## SSI2_0 (Stearoyl-[acyl-carrier-protein] 9-desaturase 2_ chloroplastic) in Zea mays

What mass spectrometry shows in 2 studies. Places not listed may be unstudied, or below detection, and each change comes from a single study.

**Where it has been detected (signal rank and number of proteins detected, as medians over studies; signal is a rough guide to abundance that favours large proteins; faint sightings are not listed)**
• root | no. 1900 of 5200 (1 study)

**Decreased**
• callus induced from immature embryo (one month) vs immature embryo [callus induced in culture from immature zygotic embryos of maize Tuxpeño VS-535 vs immature zygotic embryos of maize Tuxpeño VS-535]: quantified only in Immature embryo (n=3)
• mature embryo vs immature embryo [mature zygotic embryos of maize Tuxpeño VS-535 vs immature zygotic embryos of maize Tuxpeño VS-535]: 1.7-fold (n=3)